# Uncharacterized protein KIAA0930 (KIAA0930), Homo sapiens

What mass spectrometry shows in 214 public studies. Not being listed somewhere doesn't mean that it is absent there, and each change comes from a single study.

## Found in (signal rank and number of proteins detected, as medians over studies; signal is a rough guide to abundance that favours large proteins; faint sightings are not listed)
• breast	no. 850 of 7300 (1 study)
• iPSC-derived microglia	no. 1400 of 6700 (2 studies, 1300 to 1500)
• monocyte-derived macrophages	no. 1200 of 5000 (6 studies, 840 to 2500)
• NIH:OVCAR-3 cells	no. 1700 of 4900 (1 study)
• substantia nigra	no. 1800 of 5200 (1 study)
• macrophages	no. 1500 of 3600 (2 studies, 810 to 2200)
• OVSAHO cells	no. 1700 of 5000 (1 study)
• OCI-AML2 cells	no. 1900 of 5200 (2 studies, 1100 to 2600)
• vertebra bone marrow	no. 2000 of 5400 (1 study)
• iPSC-derived macrophages	no. 1800 of 4500 (4 studies, 800 to 2000)
• iPSC-derived dopaminergic neurons	no. 2600 of 8800 (1 study)
• cholangiocytes	no. 2600 of 7500 (1 study)
• microglia	no. 2600 of 7200 (1 study)
• bronchoalveolar lavage fluid	no. 2100 of 4600 (1 study)
• SK-MEL-28 cells	no. 3200 of 11000 (1 study)
• pleura	no. 2400 of 5500 (1 study)
• mature monocyte-derived dendritic cells (Homo sapiens with human herpesvirus 1)	no. 2000 of 3800 (1 study)
• AML cells	no. 2600 of 6200 (2 studies, 1400 to 3700)
• HL-60 cells	no. 2500 of 5900 (1 study)
• circulating osteoprogenitor cells	no. 1800 of 2900 (1 study)
• neutrophils	no. 2400 of 5000 (1 study)
• mature monocyte-derived dendritic cells	no. 2100 of 3800 (1 study)
• THP-1 cells	no. 2700 of 6100 (9 studies, middle half 2500 to 2900)
• monocyte-derived mature dendritic cells	no. 2200 of 3900 (1 study)
• blood neutrophils	no. 2300 of 4300 (4 studies, 1700 to 2900)
• PL-21 cells	no. 2700 of 5700 (1 study)
• intermediate monocytes	no. 2300 of 4100 (1 study)
• MV4-11 cells	no. 2900 of 6700 (5 studies, 2200 to 5200)
• monocyte-derived mature dendritic cells (Homo sapiens with Human alphaherpesvirus 1)	no. 2300 of 3900 (1 study)
• brain microvascular endothelial cells	no. 2700 of 5300 (1 study)
• monocyte-derived mature dendritic cells (Homo sapiens with Human alphaherpesvirus 2)	no. 2300 of 3900 (1 study)
• ML-2 cells	no. 2900 of 5800 (1 study)
• HMy2.C1R cells	no. 3400 of 7700 (1 study)
• mature monocyte-derived dendritic cells (Homo sapiens with human herpesvirus 2)	no. 2400 of 3800 (1 study)
• Flp-In 293 cells	no. 3500 of 7700 (1 study)
• OCI-AML3 cells	no. 2600 of 4300 (3 studies, 2400 to 2600)
• blood platelets	no. 2600 of 4100 (1 study)
• telencephalic organoids	no. 3100 of 5900 (1 study)
• iPSC-derived cortical neurons	no. 2700 of 4600 (1 study)
• SIG-M5 cells	no. 3100 of 5800 (1 study)
• iPSC-derived neurons	no. 3600 of 7500 (4 studies, 2100 to 4300)
• skin organoid epidermis	no. 3500 of 7100 (1 study)
• SKM-1 cells	no. 3200 of 6000 (1 study)
• THP-1 macrophages (Homo sapiens with Vaccinia virus)	no. 3500 of 7200 (1 study)
• organotypic epidermis	no. 3400 of 6700 (1 study)
• JHOC-5 cells	no. 3000 of 5100 (1 study)
• TEX cells	no. 3500 of 6800 (1 study)
• perirhinal cortex	no. 3000 of 4900 (1 study)
• Mono-Mac-6 cells	no. 3300 of 6000 (1 study)
• nasal epithelium ALI culture	no. 2800 of 4300 (1 study)
• EOL-1 cells	no. 3300 of 5900 (1 study)
• MM.1S cells	no. 3600 of 6900 (4 studies, 960 to 5500)
• induced neurons	no. 3600 of 6900 (4 studies, 2000 to 4100)
• SEM cells	no. 3900 of 8100 (1 study)
• NCI-H929 cells	no. 4100 of 8500 (1 study)
• DLD-1 cells	no. 4200 of 8900 (3 studies, 780 to 5700)
• nasal epithelium ALI culture (Homo sapiens with Severe acute respiratory syndrome coronavirus 2)	no. 2900 of 4300 (1 study)
• LNCaP cells	no. 3800 of 7400 (2 studies, 3500 to 4100)
• THP-1 macrophages	no. 3300 of 5600 (4 studies, 2500 to 3400)
• skin fibroblasts	no. 3900 of 7300 (2 studies, 3000 to 4800)
• OCI-AML5 cells	no. 3500 of 5900 (1 study)
• U937 cells	no. 3700 of 6400 (3 studies, 2100 to 4400)
• Hs 578T cells	no. 3400 of 5500 (1 study)
• hippocampus	no. 3400 of 5300 (1 study)
• leukemic stem/progenitor cells	no. 4100 of 7800 (1 study)
• GAMG cells	no. 3800 of 6600 (1 study)
• RPMI 8226 cells	no. 3300 of 4900 (1 study)
• fibroblasts	no. 4200 of 7600 (1 study)
• MelJuSo cells	no. 4000 of 6700 (1 study)
• peripheral blood mononuclear cells	no. 3900 of 6300 (3 studies, 2900 to 4200)
• brain	no. 3600 of 5500 (2 studies, 3100 to 4100)
• MM6 cells	no. 3800 of 5900 (1 study)
• CA1 region of hippocampus	no. 3600 of 5300 (1 study)
• PLB-985 cells	no. 3800 of 5900 (1 study)
• mesangial cells	no. 4100 of 6800 (1 study)
• NCI-H1975 cells	no. 4500 of 7900 (1 study)
• Hep3B2.1-7 cells	no. 4100 of 6600 (1 study)
• HEK293T cells	no. 4300 of 7400 (7 studies, 2900 to 6100)
• temporal cortex	no. 3700 of 5300 (1 study)
• hippocampal graft (Homo sapiens with Mus musculus)	no. 4400 of 7600 (1 study)
• U1 cells (Homo sapiens with Human immunodeficiency virus 1)	no. 4100 of 6400 (1 study)
• Ramos cells	no. 4200 of 6800 (1 study)
• cortical organoids	no. 4000 of 6100 (1 study)
• LX-2 cells	no. 4400 of 7300 (2 studies, 3900 to 4800)
• A431 cells	no. 4500 of 7900 (1 study)
• prefrontal cortex	no. 4700 of 8500 (1 study)
• neurons	no. 3900 of 5800 (1 study)
• MOLM-13 cells	no. 4500 of 7600 (2 studies, 4000 to 5000)
• SH-SY5Y cells	no. 5000 of 9400 (4 studies, 4100 to 6400)
• double-positive cells	no. 3900 of 5800 (1 study)
• embryoid bodies	no. 5100 of 9500 (1 study)
• trophectoderm-like cells	no. 4900 of 8600 (1 study)
• HCT116 cells	no. 4700 of 7800 (7 studies, 3000 to 5900)
• GSC456 glioblastoma stem cells	no. 4400 of 7000 (1 study)
• mobilized peripheral blood CD34+ cells	no. 4900 of 8300 (1 study)
• skin tumor	no. 4300 of 6500 (1 study)
• Jurkat cells	no. 4700 of 7500 (4 studies, 4300 to 5200)
• HEK293 Flp-In cells	no. 5000 of 8400 (1 study)
• iPSC-derived neuronal cells	no. 4700 of 7600 (1 study)
• IMR-90 cells	no. 5000 of 8500 (1 study)
• SW480 cells	no. 4800 of 7800 (2 studies, 3500 to 6100)
• HAP1 cells	no. 5100 of 8500 (2 studies, 4100 to 6000)
• white matter	no. 4600 of 6900 (1 study)
• metastatic pancreatic ductal adenocarcinoma tumor	no. 4600 of 7000 (1 study)
• induced pluripotent stem cells	no. 4900 of 8000 (7 studies, 3500 to 5400)
• SW620 cells	no. 4500 of 6500 (1 study)
• cerebral organoids	no. 4800 of 7500 (3 studies, 4300 to 5000)
• placenta barrier model	no. 4700 of 7000 (1 study)
• medulloblastoma	no. 5100 of 8200 (1 study)
• HEK293 cells	no. 5100 of 8200 (10 studies, middle half 4400 to 5500)
• medulloblastoma tumor	no. 5200 of 8300 (1 study)
• U2OS cells	no. 5000 of 7800 (6 studies, 2800 to 6300)
• LPS141 cells	no. 5200 of 8200 (1 study)
• iPSC-derived neural cells	no. 5200 of 8300 (1 study)
• embryonic stem cells	no. 5600 of 9300 (2 studies, 5000 to 6100)
• iPSC-derived retinal pigment epithelium	no. 5000 of 7600 (1 study)
• lung	no. 5700 of 9800 (2 studies, 5600 to 5800)
• PSN1 cells	no. 5500 of 8900 (1 study)
• T-ALL cells	no. 5000 of 7500 (1 study)
• RKO cells	no. 5000 of 7300 (1 study)
• SK-N-BE(2) cells	no. 5100 of 7600 (1 study)
• MCF7 cells	no. 5300 of 8300 (2 studies, 4900 to 5800)
• 1321N1 cells	no. 6100 of 11000 (1 study)
• glioblastoma	no. 5400 of 8300 (2 studies, 4000 to 6800)
• HFFF-TERT fibroblasts (Homo sapiens with Human betaherpesvirus 5)	no. 5200 of 7800 (1 study)
• SK-MEL-2 cells	no. 5500 of 8000 (1 study)
• HepG2 cells	no. 5500 of 8200 (4 studies, 3200 to 6700)
• HT-29 cells	no. 5700 of 8600 (2 studies, 4800 to 6600)
• colorectal tumor	no. 6200 of 10000 (1 study)
• head and neck squamous cell carcinoma tumor	no. 5900 of 9200 (1 study)
• Huh7 cells	no. 6200 of 9500 (2 studies, 5600 to 6800)
• kidney tubular epithelial cells	no. 6200 of 9200 (1 study)
• prostate cancer cells	no. 6400 of 9600 (1 study)
• HT-1080 cells	no. 6100 of 8900 (1 study)
• LS180 cells	no. 6900 of 11000 (1 study)

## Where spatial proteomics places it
• cytosol	NCI-H1975 cells, NCI-H2009 cells, NCI-H727 cells, iNeurons
• cytosol, including cytoskeleton	HCC827 cells, MCF7 cells, NCI-H322 cells

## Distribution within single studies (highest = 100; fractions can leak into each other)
• HCC1187 cells 100, HCC70 cells 85, HCC1569 cells 79, HCC1937 cells 68, down to MCF7 cells 49
• HCC1143 cells 100, MDA-MB-157 cells 74, HCC38 cells 54, CAL-51 cells 50, down to MCF7 cells 35
• SUM185PE cells 100, HCC2157 cells 89, HCC1599 cells 80, BT-549 cells 69, down to HCC1937 cells 47
• OCI-AML3 cells 100, OCI-AML2 cells 86, PL-21 cells 79, THP-1 cells 72, down to Kasumi-1 cells 10
• Kasumi-10 cells 100, COG-LL-402h cells 85, SEM cells 76, Kasumi-9 cells 75, down to HPB-ALL cells 35
• PH5CM-LTb1 cells 100, PH5CH-LTm cells 90, SNU-387 cells 31, PH5CH cells 31, down to HepG2 cells 10
• OVSAHO cells 100, NIH:OVCAR-3 cells 72, JHOC-5 cells 34, ES-2 cells 27, down to A2780 cells 21
• NOMO-1 cells 100, MOLM-16 cells 6, K562 cells 5

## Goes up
• primary B cells isolated from human peripheral blood and cultured; EBV infection (4 days) vs uninfected: 1.4× (n=3)
• primary B cells isolated from human peripheral blood and cultured; EBV infection (7 days) vs uninfected: 1.5× (n=3)
• primary B cells isolated from human peripheral blood and cultured; EBV infection (14 days) vs uninfected: 1.6× (n=3)
• primary B cells isolated from human peripheral blood and cultured; EBV infection (28 days) vs uninfected: 1.4× (n=3)
• human cerebral organoids derived from stem cells; day 43 vs day 0 of differentiation: 1.9× (n=4)
• human cerebral organoids derived from stem cells; day 70 vs day 0 of differentiation: 2.2× (n=4)
• human cerebral organoids derived from stem cells; day 120 vs day 0 of differentiation: 2× (n=4)
• 10-week cortical organoids differentiated from human induced pluripotent stem cells vs human induced pluripotent stem cells (UCLiOO017-A-1 line); cortical organoids (IDMA medium) vs undifferentiated iPSCs: 2.6× (n=3)
• 10-week cortical organoids differentiated from human induced pluripotent stem cells vs human induced pluripotent stem cells (UCLiOO017-A-1 line); cortical organoids (BrainPhys medium) vs undifferentiated iPSCs: 2.4× (n=3)
• human neural stem cells differentiated in culture for 14 days vs human neural stem cells in culture; 14 days of differentiation (PBS) vs undifferentiated: 1.9× (n=3)
• FACS-sorted erythroid cells from in vitro differentiation of human CD34+ hematopoietic stem and progenitor cells; orthochromatic stage vs polychromatophilic stage: 1.5× (n=4)
• proliferative early-passage human IMR90 lung fibroblasts; Inflachromene (5 days) vs untreated: 1.5× (n=3)
• induced hepatocytes differentiated from human iPSCs in culture vs human induced pluripotent stem cells; induced hepatocytes vs iPSCs, both control: 1.7× (n=5)
• human hiPSC-derived Ngn2-induced neurons vs human hiPSCs; Ngn2-induced neurons (18 days) vs hiPSCs: 6.1× (n=2)
• H9 human embryonic stem cells differentiating into induced neurons by NGN2 induction; day 8 vs day 0 of neuronal differentiation: 1.5× (n=2)
• H9 human embryonic stem cells differentiating into induced neurons by NGN2 induction; day 10 vs day 0 of neuronal differentiation: 1.9× (n=2)
• H9 human embryonic stem cells differentiating into induced neurons by NGN2 induction; day 12 vs day 0 of neuronal differentiation: 1.9× (n=2)
• human iPSC-derived NGN2-induced glial-free excitatory neurons (igNeurons) differentiated from iPSCs; 9 days of differentiation vs undifferentiated iPSCs: 25× (n=3)
• human iPSC-derived NGN2-induced glial-free excitatory neurons (igNeurons) differentiated from iPSCs; day 40 neurons vs undifferentiated iPSCs: 27× (n=3)
• human iPSC-derived cells carrying doxycycline-inducible NGN2, cultured feeder-free; day 7 of neuronal induction vs undifferentiated iPSCs: 2.2× (n=3)
• human iPSC-derived cells carrying doxycycline-inducible NGN2, cultured feeder-free; day 14 of neuronal induction vs undifferentiated iPSCs: 3.2× (n=3)
• human induced pluripotent stem cells differentiated into keratinocytes in culture; day 17 of differentiation vs day 0: 1.5× (n=5)
• human KOLF2.1J iPSCs differentiated into neurons in culture; day 7 of neuronal differentiation vs undifferentiated iPSCs: 1.8× (n=5)
• human KOLF2.1J iPSCs differentiated into neurons in culture; day 10 of neuronal differentiation vs undifferentiated iPSCs: 2.7× (n=5)
• human KOLF2.1J iPSCs differentiated into neurons in culture; day 14 of neuronal differentiation vs undifferentiated iPSCs: 2.9× (n=5)
• human KOLF2.1J iPSCs differentiated into neurons in culture; day 21 of neuronal differentiation vs undifferentiated iPSCs: 3.2× (n=5)
• human KOLF2.1J iPSCs differentiated into neurons in culture; day 28 of neuronal differentiation vs undifferentiated iPSCs: 2.6× (n=5)
• human LUHMES cells differentiated towards neurons in culture; day 15 of differentiation vs day 0, wild type: quantified only in WT day 15 (n=3)
• monocyte-derived myeloid cells from healthy human blood donors vs monocytes from healthy human blood donors; M1 macrophages vs monocytes: 2.3× (n=3)
• monocyte-derived myeloid cells from healthy human blood donors vs monocytes from healthy human blood donors; M2 macrophages vs monocytes: 2.9× (n=3)
• monocyte-derived myeloid cells from healthy human blood donors; CAF-induced MDSC vs immature dendritic cells: 1.7× (n=3)
• human SH-SY5Y neuroblastoma cells; FT671 vs DMSO, undifferentiated: 1.7× (n=3)

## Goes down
• surgically resected breast tissue from patients with triple-negative breast cancer; triple-negative breast tumor vs matched adjacent non-tumor tissue: 2.3× (n=9)
• embryoid bodies differentiated from human hi12 iPSCs vs human hi12 induced pluripotent stem cells; embryoid bodies vs iPSCs: 1.4× (n=3)
• macrophages differentiated from human induced pluripotent stem cells; IFNγ plus LPS vs IL-4 (48 h): 1.6× (n=3)
• human Ff-I01 iPSCs differentiated into hepatocyte-like cells in 2D culture; day 7 of differentiation vs day 0 iPSCs: 3× (n=3)
• human Ff-I01 iPSCs differentiated into hepatocyte-like cells in 2D culture; day 9 of differentiation vs day 0 iPSCs: 2.1× (n=3)
• human Ff-I01 iPSCs differentiated into hepatocyte-like cells in 2D culture; day 11 of differentiation vs day 0 iPSCs: 1.8× (n=3)
• human Ff-I01 iPSCs differentiated into hepatocyte-like cells in 2D culture; day 13 of differentiation vs day 0 iPSCs: 1.8× (n=3)
• human Ff-I01 iPSCs differentiated into hepatocyte-like cells in 2D culture; day 17 of differentiation vs day 0 iPSCs: 2.5× (n=2)
• human K029A melanoma cells; chronic BRAF-inhibitor resistant vs parental, both DMSO-treated: 1.6× (n=3)
• human LNCaP cells; compound T (48 h) vs DMSO: 1.5× (n=3)
• human MM1.S multiple myeloma cells; dexamethasone plus spironolactone 10 µM vs solvent control: 1.6× (n=4)
• in vitro polarized macrophages derived from blood monocytes of healthy donors; M1 polarization (LPS + IFN-gamma) vs M2 polarization (IL-4 + IL-13): 2.4× (n=3)
• in vitro differentiated human SGBS adipocytes; rosiglitazone vs DMSO (8 days): 1.8× (n=3)
• human U1 promonocytic cells latently infected with HIV-1; DON plus prostratin vs untreated: 1.4× (n=3)
• human U251 glioblastoma cells under continuous temozolomide treatment; temozolomide for 6 days vs untreated: 1.8× (n=5)
• human U251 glioblastoma cells under continuous temozolomide treatment; temozolomide for 10 days vs untreated: 1.7× (n=5)
• human U937 promonocytic cells; DON vs untreated: 1.3× (n=3)
• human U937 promonocytic cells; DON plus prostratin vs untreated: 1.4× (n=3)
• tissue-engineered human veins; reconditioning with whole blood vs decellularized: 1.9× (n=15)

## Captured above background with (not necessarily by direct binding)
• streptavidin pull-downs from human cells with doxycycline-induced NRAS Q61R expression after 14 days of senescence induction; 673A-MA probe pull-down vs DMSO no-probe control: quantified only in 673A-MA probe (n=4)

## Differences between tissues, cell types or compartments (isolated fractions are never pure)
• Homo sapiens CD4+ T cells; nucleus vs cytosol, resting cells: 3.9× lower (n=3)
• Homo sapiens CD4+ T cells; membrane/organelle fraction vs cytosol, resting cells: 1.9× lower (n=3)
• human neural stem cells; nucleus vs cytosol: 1.6× lower (n=4)

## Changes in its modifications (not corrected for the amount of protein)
• S267 phosphorylation (Q6ICG6): human BT-474 cells; 10% serum (10 min) vs untreated: 1.9× lower (n=4)
• S267 phosphorylation (Q6ICG6): human cardiac myocytes (HCM) in culture; 10% serum (10 min) vs untreated: 4.5× lower (n=4)
• S267 phosphorylation (Q6ICG6): human DLD-1 cells; 10% serum (10 min) vs untreated: 1.8× lower (n=4)
• S267 phosphorylation (Q6ICG6): human HaCaT cells; 10% serum (10 min) vs untreated: 1.8× lower (n=4)
• S279 phosphorylation (Q6ICG6): human BT-474 cells; 10% serum (10 min) vs untreated: 2.6× higher (n=4)
• S279 phosphorylation (Q6ICG6): human cardiac myocytes (HCM) in culture; 10% serum (10 min) vs untreated: 2.5× higher (n=4)
• S279 phosphorylation (Q6ICG6): human D425 medulloblastoma cells; bFGF (50 ng/ml, 5 min) vs PBS, both with DMSO pretreatment: 1.4× higher (n=3)
• S279 phosphorylation (Q6ICG6): human DLD-1 cells; 10% serum (10 min) vs untreated: 2.2× higher (n=4)
• S279 phosphorylation (Q6ICG6): human HaCaT cells; 10% serum (10 min) vs untreated: 31× higher (n=4)
• S279 phosphorylation (Q6ICG6): human ML-1 cells; 10% serum (10 min) vs untreated: 2.6× higher (n=4)
• S287 phosphorylation (Q6ICG6): human ML-1 cells; 10% serum (10 min) vs untreated: 2.4× higher (n=4)
• S289 phosphorylation (Q6ICG6): human cardiac myocytes (HCM) in culture; 10% serum (10 min) vs untreated: 2× higher (n=4)
• S289 phosphorylation (Q6ICG6): human ML-1 cells; 10% serum (10 min) vs untreated: 28× lower (n=4)
• S289 phosphorylation (Q6ICG6): human OVCAR5 ovarian cancer cells; cisplatin for 24 h vs untreated, V5 control cells: quantified only in V5 cisplatin 24h (n=4)
• S289 phosphorylation (Q6ICG6): human OVCAR5 ovarian cancer cells; cisplatin for 24 h vs untreated, V5-CT45 cells: quantified only in CT45 cisplatin 24h (n=4)
• S289 and/or T293 phosphorylation (Q6ICG6): human foreskin fibroblast HFF-1 cells; monkeypox virus infection (12 h) vs mock: 2× higher (n=5)
• S289 and/or T293 phosphorylation (Q6ICG6): human foreskin fibroblast HFF-1 cells; monkeypox virus infection (24 h) vs mock: 2.7× higher (n=5)
• S289 and/or T293 phosphorylation (Q6ICG6): human retinal pigment epithelial cells; USP7 inhibitor (2 h) vs untreated: 1.3× higher (n=3)
• S304 phosphorylation (Q6ICG6): FACS-sorted erythroid cells from in vitro differentiation of human CD34+ hematopoietic stem and progenitor cells; orthochromatic stage vs polychromatophilic stage: 1.8× higher (n=4)
• S304 phosphorylation (Q6ICG6): human HCT116 cells; Salmonella infection (30 min) vs uninfected: 1.7× lower (n=3)
• S304 phosphorylation (Q6ICG6): human Jurkat T cells; activation for 6 h vs unstimulated: 1.8× lower (n=3)
• S304 phosphorylation (Q6ICG6): human ML-1 cells; 10% serum (10 min) vs untreated: 1.7× lower (n=4)
• S304 phosphorylation (Q6ICG6): primary human monocyte-derived macrophages differentiated in vitro from blood CD14+ monocytes; M2a (M-CSF, then IL-4 and IL-13) vs M1 (GM-CSF, then LPS and IFN-γ): 4.5× higher (n=4)
• S304 phosphorylation (Q6ICG6): human PANC-1 pancreatic carcinoma cells; vvDD-IL2 vaccinia virus infection vs mock: 1.4× lower (n=4)
• S304 phosphorylation (Q6ICG6): human RPE1 epithelial cells; DYRK1B-SFB overexpression (doxycycline, 36 h) vs DYRK1B control line: 1.5× higher (n=2)
• S304 phosphorylation (Q6ICG6): human SU-DHL-4 cells; additional 10% serum (10 min) vs untreated: 2.7× lower (n=4)
• S306 phosphorylation (Q6ICG6): human ML-1 cells; 10% serum (10 min) vs untreated: 2× higher (n=4)
• S324 phosphorylation (Q6ICG6): human 5637 bladder cancer cells; hypoxia and glucose deprivation vs normoxia and glucose-replete: 1.6× higher (n=3)
• S324 phosphorylation (Q6ICG6): human cardiac myocytes (HCM) in culture; 10% serum (10 min) vs untreated: 3.6× lower (n=4)
• S324 phosphorylation (Q6ICG6): human liver cancer cells; PIM3 overexpression vs control: 1.7× higher (n=3)
• S324 phosphorylation (Q6ICG6): primary human monocyte-derived macrophages differentiated in vitro from blood CD14+ monocytes; M2a (M-CSF, then IL-4 and IL-13) vs M1 (GM-CSF, then LPS and IFN-γ): 2.7× higher (n=4)
• S351 phosphorylation (Q6ICG6): human retinal pigment epithelial cells; okadaic acid vs untreated: 1.4× lower (n=3)
• S353 phosphorylation (Q6ICG6): human retinal pigment epithelial cells; okadaic acid vs untreated: 1.7× lower (n=3)
• S358 phosphorylation (Q6ICG6): washed blood platelets from healthy adult volunteers; CRP-XL (10 µg/ml, 5 min) vs resting: 1.4× lower (n=5)
• S358 phosphorylation (Q6ICG6): human cardiac myocytes (HCM) in culture; 10% serum (10 min) vs untreated: 2.8× lower (n=4)
• S362 phosphorylation (Q6ICG6): human Jurkat T cells; activation for 6 h vs unstimulated: 1.6× lower (n=3)
• S362 phosphorylation (Q6ICG6): human retinal pigment epithelial cells; USP7 inhibitor (2 h) vs untreated: 1.7× higher (n=3)
• S362 phosphorylation (Q6ICG6): human retinal pigment epithelial cells; USP7 inhibitor (4 h) vs untreated: 1.5× higher (n=2)
• S362 phosphorylation (Q6ICG6): human retinal pigment epithelial cells; okadaic acid vs untreated: 1.3× higher (n=3)
• T293 phosphorylation (Q6ICG6): human cardiac myocytes (HCM) in culture; 10% serum (10 min) vs untreated: 2.5× higher (n=4)
• T293 phosphorylation (Q6ICG6): human DLD-1 cells; 10% serum (10 min) vs untreated: 1.6× higher (n=4)
• T293 phosphorylation (Q6ICG6): human MIA PaCa-2 pancreatic cancer cells; MRTX1257 (24 h) vs DMSO: 1.6× lower (n=4)
• T293 phosphorylation (Q6ICG6): human ML-1 cells; 10% serum (10 min) vs untreated: 2× higher (n=4)
• T293 phosphorylation (Q6ICG6): human SW-480 colorectal adenocarcinoma cells; LB-100 (4 µM, 12 h) vs untreated: 1.6× higher (n=4)
• T293 phosphorylation (Q6ICG6): human T24 bladder cancer cells; hypoxia and glucose deprivation vs normoxia and glucose-replete: 2.2× lower (n=3)